== Rattus norvegicus Dcx – Neuronal migration protein doublecortin ==

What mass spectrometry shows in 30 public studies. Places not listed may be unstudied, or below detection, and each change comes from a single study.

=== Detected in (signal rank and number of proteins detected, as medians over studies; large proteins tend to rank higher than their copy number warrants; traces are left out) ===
  cortical neurons [no. 120 of 3300 (2 studies, 49 to 190)]
  INS-1E cells [no. 690 of 6300 (2 studies, 460 to 930)]
  spermatocytes [no. 1000 of 4300 (1 study)]
  spinal cord [no. 1200 of 4900 (3 studies, 970 to 2400)]
  lateral septum [no. 1200 of 3800 (1 study)]
  spermatids [no. 1300 of 4200 (1 study)]
  brain [no. 1200 of 2800 (3 studies, 1200 to 1700)]
  INS-1 cells [no. 1700 of 5000 (1 study)]
  cerebellar white matter [no. 1700 of 4900 (1 study)]
  cerebellum molecular layer [no. 1800 of 5100 (1 study)]
  testis [no. 1500 of 3000 (4 studies, 1100 to 1800)]
  oligodendrocyte precursor cells [no. 1600 of 3400 (1 study)]
  INS-1 832/13 cells [no. 1600 of 3200 (1 study)]
  Sertoli cells [no. 2000 of 4400 (1 study)]
  frontal cortex [no. 2600 of 6700 (1 study)]
  spleen [no. 1800 of 2600 (1 study)]
  hippocampus [no. 2900 of 6800 (4 studies, 820 to 3700)]
  nucleus accumbens [no. 3000 of 4600 (1 study)]
  neurointermediate lobe of pituitary [no. 4200 of 7400 (2 studies, 3900 to 4500)]

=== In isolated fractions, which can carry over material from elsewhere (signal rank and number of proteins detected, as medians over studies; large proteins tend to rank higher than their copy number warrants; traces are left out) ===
  INS-1E cells, membranes [no. 360 of 9300 (1 study)]
  spermatids, manchette [no. 280 of 1700 (1 study)]
  INS-1E cells, nucleus [no. 1600 of 9300 (1 study)]
  INS-1E cells, cytoplasm [no. 1900 of 6800 (1 study)]

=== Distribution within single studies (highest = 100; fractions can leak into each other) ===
  testis 100
  fractions of INS-1E cells: membranes 100, whole 33, nucleus 19, cytoplasm 12

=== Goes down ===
  angiotumoroid (tumor cells plus microvascular fragments) vs tumor cell spheroid — angiotumoroids of primary rat breast tumor cells co-cultured with adipose-derived microvascular fragments in low-attachment culture vs spheroids of primary rat breast tumor cells grown in low-attachment culture — 2.2x (n=4)
  thapsigargin 200 nM (24 h) vs untreated — rat INS-1E insulinoma cells — 1.4x (n=2)

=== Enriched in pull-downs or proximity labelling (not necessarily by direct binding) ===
  wild-type 14-3-3 pull-down vs K49E mutant 14-3-3 pull-down, both with vehicle — GST-14-3-3 epsilon pull-downs from cortical neuron lysate of embryonic rats — 2.2x (n=3)

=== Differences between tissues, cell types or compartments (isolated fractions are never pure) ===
  cytoplasm vs total lysate — Rattus norvegicus INS-1E cells — 3.4x lower (n=3)
  membrane fraction vs total lysate — Rattus norvegicus INS-1E cells — 2.3x higher (n=3)
  nucleus vs total lysate — Rattus norvegicus INS-1E cells — 1.7x lower (n=3)
  liver vs brain — Rattus norvegicus — quantified only in brain (n=8, technical repeats)
  testis vs liver, both fresh frozen — Rattus norvegicus — quantified only in testis frozen (n=4)
  testis vs kidney — Rattus norvegicus — quantified only in testis (n=4)